Title: prr36a Mucin-4 in Danio rerio [F6P0E6]

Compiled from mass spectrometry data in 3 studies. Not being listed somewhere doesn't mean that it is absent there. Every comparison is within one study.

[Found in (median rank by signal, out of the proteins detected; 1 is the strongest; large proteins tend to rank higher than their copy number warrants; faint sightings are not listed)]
embryo  rank 1500 of 5700 (2 studies, 340 to 2600)
PAC2 cells  rank 2900 of 6400 (1 study)

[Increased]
zebrafish PAC2 embryonic cell line cultured cells | day 18 (early stationary phase) vs day 7 (mid-exponential phase) | 1.6x (n=3)